== Protein abundance in the human hepatocellular carcinoma cell line HLF [1-238 of 8105] ==

HLF is a poorly differentiated human hepatocellular carcinoma cell line derived from the same patient as HLE. Untreated cells grown in standard medium were lysed whole and measured by label-free data-independent mass spectrometry. The line showed strong resistance to growth inhibition by interferon-beta in the source study.

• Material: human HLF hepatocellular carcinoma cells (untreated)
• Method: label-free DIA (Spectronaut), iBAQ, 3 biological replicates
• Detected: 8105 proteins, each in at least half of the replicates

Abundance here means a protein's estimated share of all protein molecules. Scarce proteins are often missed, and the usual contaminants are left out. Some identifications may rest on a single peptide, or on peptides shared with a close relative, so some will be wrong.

rank	symbol	protein name	amount (%)
1	H4C1	Histone H4	8
2	ACTB	Actin, cytoplasmic 1	5.8
3	H3C15	Histone H3.2	2.9
4	EEF1A1	Elongation factor 1-alpha 1	2.4
5	TUBB4B	Tubulin beta-4B chain	1.7
6	GAPDH	Glyceraldehyde-3-phosphate dehydrogenase	1.5
7	PFN1	Profilin-1	1.2
8	VIM	Vimentin	1.2
9	ENO1	Alpha-enolase	1.1
10	HSP90AB1	Heat shock protein HSP 90-beta	0.98
11	PPIA	Peptidyl-prolyl cis-trans isomerase A	0.88
12	LDHA	L-lactate dehydrogenase A chain	0.68
13	H1-4	Histone H1.4	0.64
14	PRDX1	Peroxiredoxin-1	0.63
15	MBNL1	Muscleblind-like protein 1	0.62
16	HSPA8	Heat shock cognate 71 kDa protein	0.6
17	CFL1	Cofilin-1	0.56
18	ANXA2	Annexin A2	0.55
19	KRT8	Keratin, type II cytoskeletal 8	0.53
20	NPM1	Nucleophosmin	0.51
21	RPS25	Small ribosomal subunit protein eS25	0.48
22	TUBA1B	Tubulin alpha-1B chain	0.47
23	TUBB	Tubulin beta chain	0.44
24	PKM	Pyruvate kinase PKM	0.43
25	NME2	Nucleoside diphosphate kinase B	0.41
26	RPS18	Small ribosomal subunit protein uS13	0.41
27	H1-5	Histone H1.5	0.41
28	RPS14	Small ribosomal subunit protein uS11	0.41
29	ALDOA	Fructose-bisphosphate aldolase A	0.39
30	KRT18	Keratin, type I cytoskeletal 18	0.39
31	RPS28	Small ribosomal subunit protein eS28	0.38
32	RAN	GTP-binding nuclear protein Ran	0.38
33	HSPE1	10 kDa heat shock protein, mitochondrial	0.37
34	TPI1	Triosephosphate isomerase	0.34
35	RPL36	Large ribosomal subunit protein eL36	0.34
36	PTMA	Prothymosin alpha	0.33
37	LMNA	Prelamin-A/C	0.32
38	YWHAB	14-3-3 protein beta/alpha	0.32
39	RPL13	Large ribosomal subunit protein eL13	0.32
40	RPL27	Large ribosomal subunit protein eL27	0.31
41	TUBB2A	Tubulin beta-2A chain	0.31
42	HSPD1	60 kDa heat shock protein, mitochondrial	0.31
43	RPS3	Small ribosomal subunit protein uS3	0.31
44	RPS9	Small ribosomal subunit protein uS4	0.3
45	FKBP1A	Peptidyl-prolyl cis-trans isomerase FKBP1A	0.29
46	RPS20	Small ribosomal subunit protein uS10	0.29
47	EIF4A1	Eukaryotic initiation factor 4A-I	0.29
48	HNRNPA1	Heterogeneous nuclear ribonucleoprotein A1	0.29
49	RPSA	Small ribosomal subunit protein uS2	0.29
50	HNRNPA2B1	Heterogeneous nuclear ribonucleoproteins A2/B1	0.28
51	RPLP2	Large ribosomal subunit protein P2	0.28
52	PGAM1	Phosphoglycerate mutase 1	0.28
53	EIF5A	Eukaryotic translation initiation factor 5A-1	0.28
54	RPL22	Large ribosomal subunit protein eL22	0.28
55	RPS13	Small ribosomal subunit protein uS15	0.27
56	HSPA5	Endoplasmic reticulum chaperone BiP	0.26
57	RPL14	Large ribosomal subunit protein eL14	0.26
58	RPL6	Large ribosomal subunit protein eL6	0.25
59	CLIC1	Chloride intracellular channel protein 1	0.25
60	RPL7A	Large ribosomal subunit protein eL8	0.25
61	UCHL1	Ubiquitin carboxyl-terminal hydrolase isozyme L1	0.25
62	NCL	Nucleolin	0.24
63	S100A6	Protein S100-A6	0.24
64	RPS15A	Small ribosomal subunit protein uS8	0.24
65	RPS3A	Small ribosomal subunit protein eS1	0.23
66	EEF2	Elongation factor 2	0.23
67	RPL4	Large ribosomal subunit protein uL4	0.23
68	RPL10A	Large ribosomal subunit protein uL1	0.23
69	MIF	Macrophage migration inhibitory factor	0.23
70	RPS8	Small ribosomal subunit protein eS8	0.23
71	RPL12	Large ribosomal subunit protein uL11	0.23
72	RPL26	Large ribosomal subunit protein uL24	0.23
73	ENO2	Gamma-enolase	0.22
74	RPL23A	Large ribosomal subunit protein uL23	0.22
75	RPS16	Small ribosomal subunit protein uS9	0.22
76	RPL7	Large ribosomal subunit protein uL30	0.22
77	STMN1	Stathmin	0.21
78	RPL18	Large ribosomal subunit protein eL18	0.21
79	RPL27A	Large ribosomal subunit protein uL15	0.21
80	HNRNPK	Heterogeneous nuclear ribonucleoprotein K	0.21
81	TAGLN2	Transgelin-2	0.21
82	ATP5F1B	ATP synthase F(1) complex subunit beta, mitochondrial	0.21
83	RPS6	Small ribosomal subunit protein eS6	0.2
84	ACTA2	Actin, aortic smooth muscle	0.2
85	RPLP0	Large ribosomal subunit protein uL10	0.2
86	RPS4X	Small ribosomal subunit protein eS4, X isoform	0.19
87	HSP90AA1	Heat shock protein HSP 90-alpha	0.19
88	RPL31	Large ribosomal subunit protein eL31	0.19
89	EEF1G	Elongation factor 1-gamma	0.19
90	YWHAZ	14-3-3 protein zeta/delta	0.19
91	RPL29	Large ribosomal subunit protein eL29	0.19
92	HMGB1	High mobility group protein B1	0.18
93	RPS19	Small ribosomal subunit protein eS19	0.18
94	HNRNPC	Heterogeneous nuclear ribonucleoproteins C1/C2	0.18
95	PPIB	Peptidyl-prolyl cis-trans isomerase B	0.18
96	RPL23	Large ribosomal subunit protein uL14	0.17
97	RPL13A	Large ribosomal subunit protein uL13	0.17
98	AHCY	Adenosylhomocysteinase	0.17
99	HSPA2	Heat shock-related 70 kDa protein 2	0.17
100	SRSF3	Serine/arginine-rich splicing factor 3	0.17
101	ATP5F1A	ATP synthase F(1) complex subunit alpha, mitochondrial	0.17
102	RPL38	Large ribosomal subunit protein eL38	0.17
103	PGK1	Phosphoglycerate kinase 1	0.17
104	RPS27L	Ribosomal protein eS27-like	0.17
105	RPS17	Small ribosomal subunit protein eS17	0.16
106	SLC25A5	ADP/ATP translocase 2	0.16
107	ANXA5	Annexin A5	0.16
108	RPL5	Large ribosomal subunit protein uL18	0.16
109	RPS10	Small ribosomal subunit protein eS10	0.16
110	RPL11	Large ribosomal subunit protein uL5	0.16
111	RPS21	Small ribosomal subunit protein eS21	0.16
112	RPL35	Large ribosomal subunit protein uL29	0.16
113	TUBB6	Tubulin beta-6 chain	0.16
114	YWHAE	14-3-3 protein epsilon	0.15
115	RACK1	Small ribosomal subunit protein RACK1	0.15
116	LGALS1	Galectin-1	0.15
117	POTEI	POTE ankyrin domain family member I	0.15
118	RPL35A	Large ribosomal subunit protein eL33	0.15
119	PARK7	Parkinson disease protein 7	0.15
120	TKT	Transketolase	0.15
121	RPS11	Small ribosomal subunit protein uS17	0.15
122	S100A10	Protein S100-A10	0.15
123	RPL8	Large ribosomal subunit protein uL2	0.14
124	HSPA9	Stress-70 protein, mitochondrial	0.14
125	PDIA3	Protein disulfide-isomerase A3	0.14
126	HSP90B1	Endoplasmin	0.14
127	FLNA	Filamin-A	0.14
128	NAP1L1	Nucleosome assembly protein 1-like 1	0.14
129	NONO	Non-POU domain-containing octamer-binding protein	0.13
130	HNRNPU	Heterogeneous nuclear ribonucleoprotein U	0.13
131	RPL34	Large ribosomal subunit protein eL34	0.13
132	RPL21	Large ribosomal subunit protein eL21	0.13
133	EEF1D	Elongation factor 1-delta	0.13
134	SNRPD2	Small nuclear ribonucleoprotein Sm D2	0.13
135	PAICS	Bifunctional phosphoribosylaminoimidazole carboxylase/phosphoribosylaminoimidazole succinocarboxamide synthetase	0.13
136	RPL15	Large ribosomal subunit protein eL15	0.12
137	RPL30	Large ribosomal subunit protein eL30	0.12
138	RPS7	Small ribosomal subunit protein eS7	0.12
139	CCT3	T-complex protein 1 subunit gamma	0.12
140	TMSB10	Thymosin beta-10	0.12
141	RPS2	Small ribosomal subunit protein uS5	0.12
142	RPL17	Large ribosomal subunit protein uL22	0.12
143	CCT8	T-complex protein 1 subunit theta	0.12
144	UBE2V1	Ubiquitin-conjugating enzyme E2 variant 1	0.12
145	PDIA6	Protein disulfide-isomerase A6	0.12
146	ARHGDIA	Rho GDP-dissociation inhibitor 1	0.11
147	PRDX6	Peroxiredoxin-6	0.11
148	EEF1B2	Elongation factor 1-beta	0.11
149	RPL10	Large ribosomal subunit protein uL16	0.11
150	PCBP2	Poly(rC)-binding protein 2	0.11
151	HSPA6	Heat shock 70 kDa protein 6	0.11
152	RPL24	Large ribosomal subunit protein eL24	0.11
153	RPS5	Small ribosomal subunit protein uS7	0.11
154	PCNA	Proliferating cell nuclear antigen	0.11
155	MYH9	Myosin-9	0.11
156	H2AC20	Histone H2A type 2-C	0.11
157	CCT2	T-complex protein 1 subunit beta	0.1
158	SRSF1	Serine/arginine-rich splicing factor 1	0.1
159	ERP29	Endoplasmic reticulum resident protein 29	0.1
160	EIF6	Eukaryotic translation initiation factor 6	0.1
161	RPLP1	Large ribosomal subunit protein P1	0.1
162	RDX	Radixin	0.1
163	HNRNPH1	Heterogeneous nuclear ribonucleoprotein H	0.1
164	ALDH1A1	Aldehyde dehydrogenase 1A1	0.1
165	ACTN1	Alpha-actinin-1	0.099
166	LASP1	LIM and SH3 domain protein 1	0.099
167	PEBP1	Phosphatidylethanolamine-binding protein 1	0.099
168	COTL1	Coactosin-like protein	0.099
169	PA2G4	Proliferation-associated protein 2G4	0.097
170	RPS24	Small ribosomal subunit protein eS24	0.097
171	SNRPD3	Small nuclear ribonucleoprotein Sm D3	0.097
172	GSTO1	Glutathione S-transferase omega-1	0.096
173	RPS23	Small ribosomal subunit protein uS12	0.096
174	SNRPE	Small nuclear ribonucleoprotein E	0.095
175	RPS12	Small ribosomal subunit protein eS12	0.095
176	RPS26	Small ribosomal subunit protein eS26	0.094
177	VDAC1	Non-selective voltage-gated ion channel VDAC1	0.094
178	LDHB	L-lactate dehydrogenase B chain	0.093
179	STIP1	Stress-induced-phosphoprotein 1	0.093
180	IMPDH2	Inosine-5'-monophosphate dehydrogenase 2	0.093
181	RHOA	Transforming protein RhoA	0.092
182	MAPRE1	Microtubule-associated protein RP/EB family member 1	0.092
183	GSTP1	Glutathione S-transferase P	0.091
184	PHB1	Prohibitin 1	0.091
185	UBE2N	Ubiquitin-conjugating enzyme E2 N	0.09
186	MDH2	Malate dehydrogenase, mitochondrial	0.089
187	P4HB	Protein disulfide-isomerase	0.089
188	XRCC6	X-ray repair cross-complementing protein 6	0.088
189	RPL19	Large ribosomal subunit protein eL19	0.088
190	FUS	RNA-binding protein FUS	0.088
191	TMSB4X	Thymosin beta-4	0.087
192	SRSF2	Serine/arginine-rich splicing factor 2	0.086
193	WDR1	WD repeat-containing protein 1	0.086
194	CCT6A	T-complex protein 1 subunit zeta	0.086
195	RPL32	Large ribosomal subunit protein eL32	0.084
196	ARF3	ADP-ribosylation factor 3	0.084
197	RAC1	Ras-related C3 botulinum toxin substrate 1	0.084
198	RPL3	Large ribosomal subunit protein uL3	0.084
199	TPM4	Tropomyosin alpha-4 chain	0.084
200	RPS29	Small ribosomal subunit protein uS14	0.083
201	SUMO2	Small ubiquitin-related modifier 2	0.083
202	S100A11	Protein S100-A11	0.083
203	CALR	Calreticulin	0.083
204	RAB1B	Ras-related protein Rab-1B	0.082
205	YBX1	Y-box-binding protein 1	0.082
206	SLC25A3	Solute carrier family 25 member 3	0.082
207	CYCS	Cytochrome c	0.081
208	SYNCRIP	Heterogeneous nuclear ribonucleoprotein Q	0.08
209	TCP1	T-complex protein 1 subunit alpha	0.079
210	ACLY	ATP-citrate synthase	0.079
211	VCL	Vinculin	0.079
212	ANXA1	Annexin A1	0.079
213	VCP	Transitional endoplasmic reticulum ATPase	0.078
214	RPL9	Large ribosomal subunit protein uL6	0.078
215	YWHAQ	14-3-3 protein theta	0.078
216	HMGB2	High mobility group protein B2	0.078
217	VDAC2	Non-selective voltage-gated ion channel VDAC2	0.078
218	PABPC1	Polyadenylate-binding protein 1	0.078
219	AHNAK	Neuroblast differentiation-associated protein AHNAK	0.077
220	PHB2	Prohibitin-2	0.077
221	PCBP1	Poly(rC)-binding protein 1	0.077
222	RPL28	Large ribosomal subunit protein eL28	0.077
223	CCT4	T-complex protein 1 subunit delta	0.077
224	TUBB1	Tubulin beta-1 chain	0.077
225	LRRC59	Leucine-rich repeat-containing protein 59	0.076
226	MDH1	Malate dehydrogenase, cytoplasmic	0.076
227	HNRNPD	Heterogeneous nuclear ribonucleoprotein D0	0.074
228	RPS15	Small ribosomal subunit protein uS19	0.074
229	DDX39B	Spliceosome RNA helicase DDX39B	0.073
230	H3-7	Histone H3-7	0.073
231	DDX5	Probable ATP-dependent RNA helicase DDX5	0.073
232	VAT1	Synaptic vesicle membrane protein VAT-1 homolog	0.073
233	HMGA2	High mobility group protein HMGI-C	0.073
234	SET	Protein SET	0.072
235	ATIC	Bifunctional purine biosynthesis protein ATIC	0.071
236	CSTB	Cystatin-B	0.071
237	TBCA	Tubulin-specific chaperone A	0.071
238	PSMA7	Proteasome subunit alpha type-7	0.07

Vimentin ranks close to glycolytic enzymes such as GAPDH and alpha-enolase, while keratins 8 and 18 are present at lower levels. Together this points to a cell with both epithelial and mesenchymal features.